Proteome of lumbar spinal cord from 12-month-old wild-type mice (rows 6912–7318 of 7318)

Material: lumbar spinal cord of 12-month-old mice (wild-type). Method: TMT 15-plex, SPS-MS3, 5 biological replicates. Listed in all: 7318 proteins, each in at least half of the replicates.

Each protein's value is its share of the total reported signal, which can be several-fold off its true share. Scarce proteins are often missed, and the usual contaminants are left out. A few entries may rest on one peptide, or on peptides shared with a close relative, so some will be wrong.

| rank | gene | accession | share (ppm) | detected in |
| --- | --- | --- | --- | --- |
| 6912 | Taf9 | Q8VI33 | 0.77 | 5/5 |
| 6913 | Syt13 | Q9EQT6 | 0.77 | 5/5 |
| 6914 | Ciao2b | Q9D187 | 0.76 | 5/5 |
| 6915 | Sfswap | Q3USH5 | 0.76 | 5/5 |
| 6916 | Rfc5 | Q9D0F6 | 0.76 | 5/5 |
| 6917 | Yipf3 | Q3UDR8 | 0.76 | 5/5 |
| 6918 | Trpc4ap | Q9JLV2 | 0.75 | 5/5 |
| 6919 | Ifitm10 | Q8BR26 | 0.75 | 5/5 |
| 6920 | Isg20l2 | Q3U1G5 | 0.75 | 5/5 |
| 6921 | Flt1 | P35969 | 0.75 | 5/5 |
| 6922 | P2rx4 | Q9JJX6 | 0.74 | 5/5 |
| 6923 | Cxadr | P97792 | 0.74 | 5/5 |
| 6924 | Nhej1 | Q3KNJ2 | 0.74 | 5/5 |
| 6925 | Col7a1 | Q63870 | 0.74 | 5/5 |
| 6926 | Serpina3m | Q03734 | 0.74 | 5/5 |
| 6927 | Tram1l1 | Q8QZR0 | 0.73 | 5/5 |
| 6928 | Stard4 | Q99JV5 | 0.73 | 5/5 |
| 6929 | Slc38a9 | Q8BGD6 | 0.73 | 5/5 |
| 6930 | Epn3 | Q91W69 | 0.73 | 5/5 |
| 6931 | Arl13b | Q640N2 | 0.73 | 5/5 |
| 6932 | Whr1 | Q9JHN8 | 0.73 | 5/5 |
| 6933 | Frmd4b | Q920B0 | 0.73 | 5/5 |
| 6934 | Arhgap29 | Q8CGF1 | 0.73 | 5/5 |
| 6935 | Slc35a5 | Q921R7 | 0.73 | 5/5 |
| 6936 | Chd8 | Q09XV5 | 0.72 | 5/5 |
| 6937 | Olig1 | Q9JKN5 | 0.72 | 5/5 |
| 6938 | Zfand5 | O88878 | 0.72 | 5/5 |
| 6939 | Igsf3 | Q6ZQA6 | 0.72 | 5/5 |
| 6940 | Zgpat | Q8VDM1 | 0.72 | 5/5 |
| 6941 | Nr2c2 | P49117 | 0.72 | 5/5 |
| 6942 | Mycbp | Q9EQS3 | 0.71 | 5/5 |
| 6943 | Arhgef28 | P97433 | 0.71 | 5/5 |
| 6944 | Shf | Q8CG80 | 0.71 | 5/5 |
| 6945 | Mif4gd | Q3UBZ5 | 0.71 | 5/5 |
| 6946 | Tlk1 | Q8C0V0 | 0.71 | 5/5 |
| 6947 | Spred3 | Q6P6N5 | 0.71 | 5/5 |
| 6948 | Fam117b | Q3U3E2 | 0.71 | 5/5 |
| 6949 | Xaf1 | Q5NBU8 | 0.71 | 5/5 |
| 6950 | Cfap97 | Q6ZPR1 | 0.71 | 5/5 |
| 6951 | Ints10 | Q8K2A7 | 0.71 | 5/5 |
| 6952 | Slc47a1 | Q8K0H1 | 0.71 | 5/5 |
| 6953 | Lypd1 | Q8BLC3 | 0.71 | 5/5 |
| 6954 | Stab1 | Q8R4Y4 | 0.7 | 4/5 |
| 6955 | Ndn | P25233 | 0.7 | 5/5 |
| 6956 | Snn | P61807 | 0.7 | 5/5 |
| 6957 | Shc2 | Q8BMC3 | 0.7 | 5/5 |
| 6958 | Zdbf2 | Q5SS00 | 0.7 | 5/5 |
| 6959 | Lrrc4 | Q99PH1 | 0.7 | 5/5 |
| 6960 | Slc16a2 | O70324 | 0.7 | 5/5 |
| 6961 | Sergef | Q80YD6 | 0.7 | 5/5 |
| 6962 | Kptn | Q8VCX6 | 0.7 | 5/5 |
| 6963 | Dpy19l4 | A2AJQ3 | 0.7 | 5/5 |
| 6964 | Rnaseh2c | Q9CQ18 | 0.69 | 5/5 |
| 6965 | Cnot11 | Q9CWN7 | 0.69 | 5/5 |
| 6966 | Tmem145 | Q8C4U2 | 0.68 | 5/5 |
| 6967 | Ikbip | Q9DBZ1 | 0.68 | 5/5 |
| 6968 | Pik3ip1 | Q7TMJ8 | 0.68 | 5/5 |
| 6969 | Dnmbp | Q6TXD4 | 0.68 | 5/5 |
| 6970 | Slitrk4 | Q810B8 | 0.68 | 5/5 |
| 6971 | Mrpl52 | Q9D0Y8 | 0.68 | 5/5 |
| 6972 | Tnni2 | P13412 | 0.68 | 5/5 |
| 6973 | Pak1ip1 | Q9DCE5 | 0.68 | 5/5 |
| 6974 | Lrrc14 | Q8VC16 | 0.67 | 5/5 |
| 6975 | Ubxn2a | Q99KJ0 | 0.67 | 5/5 |
| 6976 | Tes | P47226 | 0.67 | 5/5 |
| 6977 | Pbld2 | Q9CXN7 | 0.67 | 5/5 |
| 6978 | Tmod4 | Q9JLH8 | 0.66 | 5/5 |
| 6979 | Dact3 | Q0PHV7 | 0.66 | 5/5 |
| 6980 | Serpind1 | P49182 | 0.66 | 5/5 |
| 6981 | Eps8l2 | Q99K30 | 0.66 | 5/5 |
| 6982 | Ccdc9b | A3KGF9 | 0.65 | 5/5 |
| 6983 | Ca8 | P28651 | 0.65 | 5/5 |
| 6984 | Kcnj3 | P63250 | 0.65 | 5/5 |
| 6985 | Naa80 | Q9R123 | 0.65 | 5/5 |
| 6986 | Slc2a5 | Q9WV38 | 0.65 | 5/5 |
| 6987 | Pitpnm3 | Q3UHE1 | 0.64 | 5/5 |
| 6988 | Pecr | Q99MZ7 | 0.64 | 5/5 |
| 6989 | Phf14 | Q9D4H9 | 0.64 | 5/5 |
| 6990 | Nectin2 | P32507 | 0.64 | 5/5 |
| 6991 | Rgs12 | Q8CGE9 | 0.64 | 5/5 |
| 6992 | Tyw1 | Q8BJM7 | 0.63 | 5/5 |
| 6993 | Grtp1 | Q9D3N8 | 0.63 | 5/5 |
| 6994 | Rel | P15307 | 0.63 | 5/5 |
| 6995 | Setdb1 | O88974 | 0.63 | 5/5 |
| 6996 | Tor3a | Q9ER38 | 0.63 | 5/5 |
| 6997 | Nek3 | Q9R0A5 | 0.63 | 5/5 |
| 6998 | Znf622 | Q91VY9 | 0.62 | 5/5 |
| 6999 | Ecm1 | Q61508 | 0.62 | 5/5 |
| 7000 | Hrct1 | Q9D6B9 | 0.62 | 5/5 |
| 7001 | Trappc6a | Q78XR0 | 0.61 | 5/5 |
| 7002 | Dipk1a | Q9D6I7 | 0.61 | 5/5 |
| 7003 | Ralgps1 | A2AR50 | 0.61 | 4/5 |
| 7004 | Grin3a | A2AIR5 | 0.61 | 5/5 |
| 7005 | Slc31a1 | Q8K211 | 0.61 | 5/5 |
| 7006 | Plekhm2 | Q80TQ5 | 0.61 | 5/5 |
| 7007 | Cthrc1 | Q9D1D6 | 0.6 | 5/5 |
| 7008 | Phax | Q9JJT9 | 0.6 | 5/5 |
| 7009 | Rbm45 | Q8BHN5 | 0.6 | 5/5 |
| 7010 | Rnf41 | Q8BH75 | 0.6 | 5/5 |
| 7011 | Smpx | Q9DC77 | 0.59 | 5/5 |
| 7012 | Iqcc | A2ADZ8 | 0.59 | 5/5 |
| 7013 | Fam76a | Q922G2 | 0.59 | 5/5 |
| 7014 | Tmem176b | Q9R1Q6 | 0.58 | 4/5 |
| 7015 | Rab43 | Q8CG50 | 0.58 | 3/5 |
| 7016 | D8Ertd738e | Q8R1F0 | 0.58 | 5/5 |
| 7017 | Kifc3 | O35231 | 0.58 | 5/5 |
| 7018 | Q91WD4 | Q91WD4 | 0.58 | 5/5 |
| 7019 | Hmg20a | Q9DC33 | 0.58 | 5/5 |
| 7020 | Ift172 | Q6VH22 | 0.58 | 5/5 |
| 7021 | Trhr | P21761 | 0.58 | 5/5 |
| 7022 | Afap1l1 | Q8BZI0 | 0.57 | 5/5 |
| 7023 | Stard13 | Q923Q2 | 0.57 | 5/5 |
| 7024 | Hmgcr | Q01237 | 0.57 | 5/5 |
| 7025 | Cck | P09240 | 0.57 | 5/5 |
| 7026 | Mettl16 | Q9CQG2 | 0.57 | 5/5 |
| 7027 | Nyap2 | Q8BM65 | 0.57 | 5/5 |
| 7028 | Ccdc12 | Q8R344 | 0.57 | 5/5 |
| 7029 | Atxn7l3b | Q3UD01 | 0.56 | 5/5 |
| 7030 | Lrtm2 | Q8BGX3 | 0.56 | 5/5 |
| 7031 | Vstm4 | T1NXB5 | 0.56 | 5/5 |
| 7032 | Tmem115 | Q9WUH1 | 0.56 | 5/5 |
| 7033 | Sox8 | Q04886 | 0.55 | 5/5 |
| 7034 | Ireb2 | Q811J3 | 0.55 | 5/5 |
| 7035 | Rsrc2 | A2RTL5 | 0.55 | 5/5 |
| 7036 | Gsdmd | Q9D8T2 | 0.55 | 5/5 |
| 7037 | Brd3 | Q8K2F0 | 0.55 | 5/5 |
| 7038 | Trak1 | Q6PD31 | 0.55 | 5/5 |
| 7039 | Sesn3 | Q9CYP7 | 0.55 | 5/5 |
| 7040 | Trim26 | Q99PN3 | 0.54 | 5/5 |
| 7041 | Nudt13 | Q8JZU0 | 0.54 | 5/5 |
| 7042 | Mrpl14 | Q9D1I6 | 0.54 | 5/5 |
| 7043 | Ugdh | O70475 | 0.54 | 5/5 |
| 7044 | Sh3bp4 | Q921I6 | 0.54 | 5/5 |
| 7045 | Pcdh8 | Q7TSK3 | 0.53 | 5/5 |
| 7046 | Slc2a6 | Q3UDF0 | 0.53 | 5/5 |
| 7047 | Tmem117 | Q8BH18 | 0.53 | 5/5 |
| 7048 | Lipt1 | Q8VCM4 | 0.53 | 5/5 |
| 7049 | Adat1 | Q9JHI2 | 0.53 | 5/5 |
| 7050 | Dnaaf9 | Q7TT23 | 0.53 | 5/5 |
| 7051 | Recql | Q9Z129 | 0.53 | 5/5 |
| 7052 | Tcea3 | P23881 | 0.52 | 5/5 |
| 7053 | Hdac10 | Q6P3E7 | 0.52 | 5/5 |
| 7054 | Pcnx2 | Q5DU28 | 0.52 | 5/5 |
| 7055 | Ssh1 | Q76I79 | 0.52 | 5/5 |
| 7056 | Leng8 | Q8CBY3 | 0.51 | 5/5 |
| 7057 | Lrmda | Q9D9B4 | 0.51 | 5/5 |
| 7058 | Pde8b | E9Q4S1 | 0.51 | 5/5 |
| 7059 | Bloc1s5 | Q8R015 | 0.51 | 5/5 |
| 7060 | Rims4 | P60191 | 0.51 | 5/5 |
| 7061 | Sp3 | O70494 | 0.51 | 5/5 |
| 7062 | Nbr1 | P97432 | 0.51 | 5/5 |
| 7063 | Zfand3 | Q497H0 | 0.51 | 5/5 |
| 7064 | Gnptab | Q69ZN6 | 0.5 | 5/5 |
| 7065 | Esf1 | Q3V1V3 | 0.5 | 5/5 |
| 7066 | Dctpp1 | Q9QY93 | 0.5 | 5/5 |
| 7067 | Cdc40 | Q9DC48 | 0.49 | 5/5 |
| 7068 | Edrf1 | Q6GQV7 | 0.49 | 5/5 |
| 7069 | Cemip2 | Q5FWI3 | 0.49 | 5/5 |
| 7070 | Ulk1 | O70405 | 0.48 | 5/5 |
| 7071 | Rprd2 | Q6NXI6 | 0.48 | 5/5 |
| 7072 | Zcchc8 | Q9CYA6 | 0.48 | 5/5 |
| 7073 | Gstm6 | O35660 | 0.48 | 5/5 |
| 7074 | Tcf4 | Q60722 | 0.48 | 5/5 |
| 7075 | Sh3yl1 | O08641 | 0.48 | 5/5 |
| 7076 | Q8K1L6 | Q8K1L6 | 0.48 | 5/5 |
| 7077 | Slco2b1 | Q8BXB6 | 0.48 | 5/5 |
| 7078 | Mdm1 | Q9D067 | 0.47 | 5/5 |
| 7079 | Rsrc1 | Q9DBU6 | 0.47 | 5/5 |
| 7080 | Pyroxd1 | Q3TMV7 | 0.47 | 5/5 |
| 7081 | Dmap1 | Q9JI44 | 0.46 | 5/5 |
| 7082 | Steap4 | Q923B6 | 0.46 | 5/5 |
| 7083 | Ppm1j | Q149T7 | 0.46 | 4/5 |
| 7084 | Mocs1 | Q5RKZ7 | 0.46 | 5/5 |
| 7085 | Nle1 | Q8VEJ4 | 0.46 | 5/5 |
| 7086 | Pop4 | Q9CR08 | 0.46 | 5/5 |
| 7087 | Slc17a5 | Q8BN82 | 0.46 | 5/5 |
| 7088 | Tspan5 | P62080 | 0.45 | 5/5 |
| 7089 | Nat10 | Q8K224 | 0.45 | 5/5 |
| 7090 | Abl1 | P00520 | 0.45 | 5/5 |
| 7091 | Calca | P70160 | 0.44 | 5/5 |
| 7092 | Selenon | D3Z2R5 | 0.44 | 5/5 |
| 7093 | Rbm33 | Q9CXK9 | 0.44 | 5/5 |
| 7094 | Abcd1 | P48410 | 0.43 | 5/5 |
| 7095 | Pcolce | Q61398 | 0.43 | 5/5 |
| 7096 | Atf7 | Q8R0S1 | 0.43 | 5/5 |
| 7097 | Zmynd11 | Q8R5C8 | 0.43 | 5/5 |
| 7098 | Sting1 | Q3TBT3 | 0.43 | 5/5 |
| 7099 | Pklr | P53657 | 0.43 | 5/5 |
| 7100 | Hs6st1 | Q9QYK5 | 0.43 | 5/5 |
| 7101 | Dgcr8 | Q9EQM6 | 0.43 | 5/5 |
| 7102 | Mkln1 | O89050 | 0.43 | 5/5 |
| 7103 | Fas | P25446 | 0.43 | 5/5 |
| 7104 | Klf13 | Q9JJZ6 | 0.42 | 5/5 |
| 7105 | Vasn | Q9CZT5 | 0.42 | 5/5 |
| 7106 | Dus2 | Q9D7B1 | 0.41 | 5/5 |
| 7107 | Ccdc97 | Q9DBT3 | 0.41 | 5/5 |
| 7108 | Naa16 | Q9DBB4 | 0.41 | 5/5 |
| 7109 | Nek4 | Q9Z1J2 | 0.41 | 5/5 |
| 7110 | Alk | P97793 | 0.41 | 5/5 |
| 7111 | Bbs1 | Q3V3N7 | 0.41 | 5/5 |
| 7112 | Sdk2 | Q6V4S5 | 0.41 | 5/5 |
| 7113 | Prpf38a | Q4FK66 | 0.41 | 5/5 |
| 7114 | Rgl2 | Q61193 | 0.41 | 5/5 |
| 7115 | Nmi | O35309 | 0.41 | 5/5 |
| 7116 | Flvcr2 | Q91X85 | 0.41 | 5/5 |
| 7117 | Klhdc3 | Q8VEM9 | 0.41 | 5/5 |
| 7118 | Arhgap31 | A6X8Z5 | 0.4 | 5/5 |
| 7119 | Wac | Q924H7 | 0.4 | 5/5 |
| 7120 | Fhod3 | Q76LL6 | 0.4 | 5/5 |
| 7121 | Isoc2b | Q9DCC7 | 0.4 | 5/5 |
| 7122 | Syf2 | Q9D198 | 0.39 | 5/5 |
| 7123 | Matn2 | O08746 | 0.39 | 5/5 |
| 7124 | Trim37 | Q6PCX9 | 0.39 | 5/5 |
| 7125 | Dync2i1 | Q8C761 | 0.39 | 5/5 |
| 7126 | Abcd4 | O89016 | 0.39 | 5/5 |
| 7127 | Qsox2 | Q3TMX7 | 0.39 | 5/5 |
| 7128 | Mctp1 | E9PV86 | 0.39 | 5/5 |
| 7129 | Usp53 | P15975 | 0.38 | 5/5 |
| 7130 | Rsbn1 | Q80T69 | 0.38 | 5/5 |
| 7131 | Pomk | Q3TUA9 | 0.38 | 5/5 |
| 7132 | Ddx55 | Q6ZPL9 | 0.38 | 5/5 |
| 7133 | Sipa1 | P46062 | 0.38 | 5/5 |
| 7134 | Ssx2ip | Q8VC66 | 0.37 | 5/5 |
| 7135 | Fkrp | Q8CG64 | 0.37 | 5/5 |
| 7136 | Cnot8 | Q9D8X5 | 0.37 | 5/5 |
| 7137 | Grcc10 | O35127 | 0.37 | 5/5 |
| 7138 | Arhgap19 | Q8BRH3 | 0.37 | 5/5 |
| 7139 | Qrich1 | Q3UA37 | 0.37 | 5/5 |
| 7140 | Fcgr1 | P26151 | 0.37 | 5/5 |
| 7141 | Dnttip2 | Q8R2M2 | 0.36 | 5/5 |
| 7142 | Zeb2 | Q9R0G7 | 0.36 | 5/5 |
| 7143 | Nfat5 | Q9WV30 | 0.36 | 5/5 |
| 7144 | Espl1 | P60330 | 0.36 | 5/5 |
| 7145 | Tango6 | Q8C3S2 | 0.36 | 5/5 |
| 7146 | Ugcg | O88693 | 0.36 | 5/5 |
| 7147 | Gfra3 | O35118 | 0.36 | 5/5 |
| 7148 | Stk26 | Q99JT2 | 0.36 | 5/5 |
| 7149 | Polr2i | P60898 | 0.36 | 5/5 |
| 7150 | Itfg2 | Q91WI7 | 0.36 | 5/5 |
| 7151 | Smim1 | P0C8K7 | 0.35 | 5/5 |
| 7152 | Chrna4 | O70174 | 0.35 | 5/5 |
| 7153 | Akap13 | E9Q394 | 0.35 | 5/5 |
| 7154 | Eif1ad | Q3THJ3 | 0.35 | 5/5 |
| 7155 | Cstf3 | Q99LI7 | 0.35 | 5/5 |
| 7156 | Nuak1 | Q641K5 | 0.35 | 5/5 |
| 7157 | Kiaa1549 | Q68FD9 | 0.35 | 4/5 |
| 7158 | Mrfap1 | Q9CQL7 | 0.35 | 4/5 |
| 7159 | Gtpbp3 | Q923K4 | 0.35 | 5/5 |
| 7160 | Cobl | Q5NBX1 | 0.34 | 5/5 |
| 7161 | Arhgdig | Q62160 | 0.34 | 5/5 |
| 7162 | Prmt9 | Q3U3W5 | 0.34 | 5/5 |
| 7163 | Rnf115 | Q9D0C1 | 0.34 | 5/5 |
| 7164 | Mustn1 | Q99JI1 | 0.34 | 5/5 |
| 7165 | Il1rapl1 | P59823 | 0.34 | 5/5 |
| 7166 | Tbc1d30 | Q69ZT9 | 0.34 | 5/5 |
| 7167 | Atrnl1 | Q6A051 | 0.34 | 5/5 |
| 7168 | Scg5 | P12961 | 0.34 | 4/5 |
| 7169 | Polr1c | P52432 | 0.33 | 5/5 |
| 7170 | Tmem59l | Q7TNI2 | 0.33 | 5/5 |
| 7171 | Lzts3 | A2AHG0 | 0.33 | 5/5 |
| 7172 | Coprs | Q9CQ13 | 0.33 | 4/5 |
| 7173 | Eya3 | P97480 | 0.33 | 5/5 |
| 7174 | Ltbp4 | Q8K4G1 | 0.33 | 4/5 |
| 7175 | Slc10a4 | Q3UEZ8 | 0.33 | 5/5 |
| 7176 | Fam135b | Q9DAI6 | 0.32 | 5/5 |
| 7177 | Zbed3 | Q9D0L1 | 0.32 | 5/5 |
| 7178 | Evc2 | Q8K1G2 | 0.32 | 5/5 |
| 7179 | Znf771 | Q8BJ90 | 0.32 | 5/5 |
| 7180 | Ngb | Q9ER97 | 0.32 | 5/5 |
| 7181 | Scaf8 | Q6DID3 | 0.32 | 5/5 |
| 7182 | Pex2 | P55098 | 0.31 | 5/5 |
| 7183 | Tcp11l2 | Q8K1H7 | 0.31 | 5/5 |
| 7184 | Sppl2b | Q3TD49 | 0.31 | 5/5 |
| 7185 | Axin1 | O35625 | 0.31 | 5/5 |
| 7186 | Rtl1 | Q7M732 | 0.31 | 5/5 |
| 7187 | Rhobtb2 | Q91V93 | 0.3 | 5/5 |
| 7188 | Sema4g | Q9WUH7 | 0.3 | 5/5 |
| 7189 | Slc52a2 | Q9D8F3 | 0.3 | 5/5 |
| 7190 | Sema5a | Q62217 | 0.3 | 5/5 |
| 7191 | Phf1 | Q9Z1B8 | 0.3 | 5/5 |
| 7192 | Dapk2 | Q8VDF3 | 0.29 | 5/5 |
| 7193 | Tada1 | Q99LM9 | 0.29 | 5/5 |
| 7194 | Cfp | P11680 | 0.29 | 5/5 |
| 7195 | H2-T23 | P06339 | 0.28 | 5/5 |
| 7196 | Setd1a | E9PYH6 | 0.28 | 5/5 |
| 7197 | Nsd3 | Q6P2L6 | 0.28 | 5/5 |
| 7198 | Hirip3 | Q8BLH7 | 0.28 | 5/5 |
| 7199 | Fkbp7 | O54998 | 0.28 | 5/5 |
| 7200 | Rbm19 | Q8R3C6 | 0.27 | 5/5 |
| 7201 | Rsph1 | Q8VIG3 | 0.27 | 5/5 |
| 7202 | Uqcc4 | Q6RUT7 | 0.27 | 5/5 |
| 7203 | Phf6 | Q9D4J7 | 0.27 | 5/5 |
| 7204 | Ccser1 | Q8C0C4 | 0.27 | 5/5 |
| 7205 | Fbxl2 | Q8BH16 | 0.27 | 5/5 |
| 7206 | Ift56 | Q8BS45 | 0.26 | 4/5 |
| 7207 | Hat1 | Q8BY71 | 0.26 | 5/5 |
| 7208 | Kcnh7 | Q9ER47 | 0.26 | 4/5 |
| 7209 | Rnf34 | Q99KR6 | 0.26 | 5/5 |
| 7210 | Klk1b11 | P15946 | 0.26 | 5/5 |
| 7211 | Slc4a5 | E9Q3M5 | 0.26 | 5/5 |
| 7212 | Cbx4 | O55187 | 0.25 | 5/5 |
| 7213 | Znrf2 | Q71FD5 | 0.25 | 3/5 |
| 7214 | Nmd3 | Q99L48 | 0.25 | 5/5 |
| 7215 | Efemp2 | Q9WVJ9 | 0.24 | 5/5 |
| 7216 | Auts2 | A0A087WPF7 | 0.24 | 5/5 |
| 7217 | Hbb-b2 | P02089 | 0.24 | 3/5 |
| 7218 | Tmem87b | Q8BKU8 | 0.24 | 5/5 |
| 7219 | Crtc2 | Q3U182 | 0.24 | 5/5 |
| 7220 | Lrp11 | Q8CB67 | 0.24 | 5/5 |
| 7221 | Clock | O08785 | 0.24 | 5/5 |
| 7222 | Ift74 | Q8BKE9 | 0.24 | 5/5 |
| 7223 | Hspbap1 | Q8BK58 | 0.24 | 5/5 |
| 7224 | Med26 | Q7TN02 | 0.24 | 5/5 |
| 7225 | Ankrd34c | Q8BLB8 | 0.24 | 5/5 |
| 7226 | Skap2 | Q3UND0 | 0.24 | 5/5 |
| 7227 | Kri1 | Q8VDQ9 | 0.24 | 4/5 |
| 7228 | Arid2 | E9Q7E2 | 0.23 | 5/5 |
| 7229 | Tti2 | Q8BGV4 | 0.23 | 5/5 |
| 7230 | Rpusd2 | Q149F1 | 0.23 | 5/5 |
| 7231 | Snrnp35 | Q9D384 | 0.23 | 5/5 |
| 7232 | Notch2 | O35516 | 0.22 | 5/5 |
| 7233 | Kat7 | Q5SVQ0 | 0.22 | 5/5 |
| 7234 | Suco | Q8C341 | 0.22 | 5/5 |
| 7235 | Rcor1 | Q8CFE3 | 0.22 | 5/5 |
| 7236 | Ccnt2 | Q7TQK0 | 0.21 | 5/5 |
| 7237 | Treml1 | Q8K558 | 0.21 | 4/5 |
| 7238 | Ifi204 | P0DOV2 | 0.21 | 5/5 |
| 7239 | Znf579 | Q80VM4 | 0.21 | 5/5 |
| 7240 | Insyn1 | Q8CD60 | 0.21 | 5/5 |
| 7241 | Gas8 | Q60779 | 0.21 | 5/5 |
| 7242 | Fbn2 | Q61555 | 0.21 | 4/5 |
| 7243 | Pbx1 | P41778 | 0.2 | 5/5 |
| 7244 | Myo9b | Q9QY06 | 0.2 | 5/5 |
| 7245 | Grk5 | Q8VEB1 | 0.2 | 5/5 |
| 7246 | Kcnc4 | Q8R1C0 | 0.2 | 5/5 |
| 7247 | Kif13a | Q9EQW7 | 0.2 | 5/5 |
| 7248 | Yju2 | Q9D6J3 | 0.2 | 5/5 |
| 7249 | Eya4 | Q9Z191 | 0.2 | 5/5 |
| 7250 | Mphosph10 | Q810V0 | 0.19 | 5/5 |
| 7251 | Plin1 | Q8CGN5 | 0.19 | 4/5 |
| 7252 | Ddx51 | Q6P9R1 | 0.19 | 5/5 |
| 7253 | Tmem40 | Q4FJU9 | 0.18 | 5/5 |
| 7254 | Heg1 | E9Q7X6 | 0.18 | 5/5 |
| 7255 | Lsg1 | Q3UM18 | 0.18 | 5/5 |
| 7256 | Filip1 | Q9CS72 | 0.18 | 3/5 |
| 7257 | Parvg | Q9ERD8 | 0.18 | 5/5 |
| 7258 | Ostc | Q78XF5 | 0.18 | 5/5 |
| 7259 | Rrp1b | Q91YK2 | 0.18 | 5/5 |
| 7260 | Islr2 | Q5RKR3 | 0.17 | 5/5 |
| 7261 | Rab11fip4 | Q8BQP8 | 0.16 | 5/5 |
| 7262 | Cry2 | Q9R194 | 0.16 | 5/5 |
| 7263 | Tspyl5 | Q69ZB3 | 0.16 | 4/5 |
| 7264 | Zfpm1 | O35615 | 0.16 | 4/5 |
| 7265 | Asap3 | Q5U464 | 0.16 | 5/5 |
| 7266 | Ldlrad3 | A2AR95 | 0.15 | 4/5 |
| 7267 | Rfc1 | P35601 | 0.15 | 5/5 |
| 7268 | Prkn | Q9WVS6 | 0.14 | 3/5 |
| 7269 | Pold2 | O35654 | 0.14 | 5/5 |
| 7270 | Pign | Q9R1S3 | 0.14 | 5/5 |
| 7271 | Znf511 | Q6P0X2 | 0.13 | 5/5 |
| 7272 | Raver1 | Q9CW46 | 0.13 | 4/5 |
| 7273 | Irf9 | Q61179 | 0.13 | 3/5 |
| 7274 | Slc35e2a | Q8C811 | 0.13 | 4/5 |
| 7275 | Garem2 | Q6PAJ3 | 0.13 | 5/5 |
| 7276 | Ipo8 | Q7TMY7 | 0.13 | 5/5 |
| 7277 | Rbm34 | Q8C5L7 | 0.13 | 4/5 |
| 7278 | Chsy3 | Q5DTK1 | 0.13 | 5/5 |
| 7279 | Dnttip1 | Q99LB0 | 0.13 | 5/5 |
| 7280 | Polr2g | P62488 | 0.13 | 4/5 |
| 7281 | Pum2 | Q80U58 | 0.12 | 3/5 |
| 7282 | Hpgds | Q9JHF7 | 0.12 | 5/5 |
| 7283 | Tifa | Q793I8 | 0.11 | 3/5 |
| 7284 | Tmco4 | Q91WU4 | 0.1 | 3/5 |
| 7285 | Zhx2 | Q8C0C0 | 0.096 | 5/5 |
| 7286 | Tiam1 | Q60610 | 0.096 | 3/5 |
| 7287 | Ercc5 | P35689 | 0.095 | 5/5 |
| 7288 | Dcaf12l1 | Q8CBW4 | 0.093 | 3/5 |
| 7289 | Thbs4 | Q9Z1T2 | 0.093 | 5/5 |
| 7290 | Enpp3 | Q6DYE8 | 0.092 | 4/5 |
| 7291 | Igfbp2 | P47877 | 0.09 | 5/5 |
| 7292 | Vwa5b1 | A9Z1V5 | 0.083 | 5/5 |
| 7293 | Nyap1 | Q6PFX7 | 0.07 | 5/5 |
| 7294 | Slc35e1 | Q8CD26 | 0.069 | 5/5 |
| 7295 | Rtn4rl1 | Q8K0S5 | 0.069 | 5/5 |
| 7296 | Slc11a2 | P49282 | 0.068 | 5/5 |
| 7297 | Fras1 | Q80T14 | 0.068 | 5/5 |
| 7298 | Kdelr3 | Q8R1L4 | 0.067 | 5/5 |
| 7299 | Nfya | P23708 | 0.067 | 5/5 |
| 7300 | Mfsd1 | Q9DC37 | 0.066 | 5/5 |
| 7301 | Trmt11 | Q9CWH5 | 0.066 | 5/5 |
| 7302 | Inpp5k | Q8C5L6 | 0.065 | 5/5 |
| 7303 | Slc35f3 | Q1LZI2 | 0.065 | 5/5 |
| 7304 | Cept1 | Q8BGS7 | 0.065 | 5/5 |
| 7305 | Bbs5 | Q9CZQ9 | 0.065 | 5/5 |
| 7306 | Tsen34 | Q8BMZ5 | 0.064 | 5/5 |
| 7307 | Tada3 | Q8R0L9 | 0.063 | 5/5 |
| 7308 | F12 | Q80YC5 | 0.063 | 5/5 |
| 7309 | Igkv6-17 | P01633 | 0.063 | 5/5 |
| 7310 | Abhd5 | Q9DBL9 | 0.063 | 5/5 |
| 7311 | Ankrd6 | Q69ZU8 | 0.063 | 5/5 |
| 7312 | Dnmt3a | O88508 | 0.062 | 3/5 |
| 7313 | Npdc1 | Q64322 | 0.061 | 5/5 |
| 7314 | Atg14 | Q8CDJ3 | 0.061 | 5/5 |
| 7315 | Ncoa3 | O09000 | 0.06 | 5/5 |
| 7316 | Cdk4 | P30285 | 0.052 | 5/5 |
| 7317 | Hexim2 | Q3TVI4 | 0.046 | 3/5 |
| 7318 | Rbis | Q0VG62 | 0.045 | 3/5 |